# Arabidopsis thaliana PMAT1, Phenolic glucoside malonyltransferase 1

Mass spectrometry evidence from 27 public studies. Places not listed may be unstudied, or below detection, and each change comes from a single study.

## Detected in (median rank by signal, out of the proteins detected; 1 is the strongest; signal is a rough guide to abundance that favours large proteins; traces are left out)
- shoot [#1800 of 6000 (3 studies, 1600 to 2600)]
- cell suspension culture [#1600 of 4800 (1 study)]
- seedling [#2400 of 5000 (11 studies, middle half 2000 to 3200)]
- seed [#3600 of 7800 (1 study)]
- whole plant [#2800 of 4600 (5 studies, 1800 to 7100)]

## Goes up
- ciaf1-1 mutant vs wild type Col-0 — leaves of mature rosette of Arabidopsis thaliana — 1.6-fold (n=2)
- pNHP1 line vs wild type — leaves of 28-day-old Arabidopsis thaliana plants — 7.7-fold (n=3)
- pNHP2 line vs wild type — leaves of 28-day-old Arabidopsis thaliana plants — 9.4-fold (n=3)
- gnat7 knockout vs wild type — rosette leaves of 7-week-old Arabidopsis thaliana Col-0 plants grown in short days — 1.5-fold (n=4)
- 300 mM mannitol vs control, 24 h — roots of Arabidopsis thaliana Col-0 seedlings — 2.7-fold (n=4)
- gun1-101 clpc1 double mutant (20 days) vs wild type (11 days) — seedlings of Arabidopsis thaliana Col-0 — 1.7-fold (n=3)
- bpg2 mutant with heterozygous uS10c deletion vs wild type — 3-day-old Arabidopsis thaliana seedlings — 1.8-fold (n=3)
- 150 mM NaCl for 2 days vs untreated, in Col-0 — seedlings of Arabidopsis thaliana Col-0 — 3.3-fold (n=3)
- 150 mM NaCl for 2 days vs untreated, in bes1-D — seedlings of Arabidopsis thaliana bes1-D mutant — 3.5-fold (n=3)
- snap33-1 mutant vs wild type — 12-day-old Arabidopsis thaliana seedlings — 2.3-fold (n=3)
- lon1-1 mutant vs wild type Col-0 — 8-day-old dark-grown seedlings of Arabidopsis thaliana — 1.6-fold (n=3)
- var1-1 mutant vs wild type, under cold stress at 12 °C — whole Arabidopsis thaliana plants — 7.2-fold (n=3)
- proUBQ10::sfGFP-MfnG (OMY-producing) vs wild type — shoots of 14-day-old Arabidopsis thaliana seedlings grown on MS Gelzan plates — 2.9-fold (n=3)
- light-grown vs dark-grown — Arabidopsis thaliana cell suspension cultures — 1.8-fold (n=4)
- carbon starvation vs control with carbon — Arabidopsis thaliana Col-0 plants — 2-fold (n=4)
- carbon starvation vs control with carbon, in atg5 knockout — Arabidopsis thaliana plants — 3.1-fold (n=4)
- nitrogen starvation vs control with nitrogen, in atg5 knockout — Arabidopsis thaliana plants — 2.1-fold (n=4)
- nitrogen starvation vs control with nitrogen, in atg7 knockout — Arabidopsis thaliana plants — 2.7-fold (n=4); this study has 2 more such comparisons

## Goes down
- lincomycin vs untreated, in Col-0 — 6-day-old Arabidopsis thaliana Col-0 seedlings — 1.8-fold (n=3)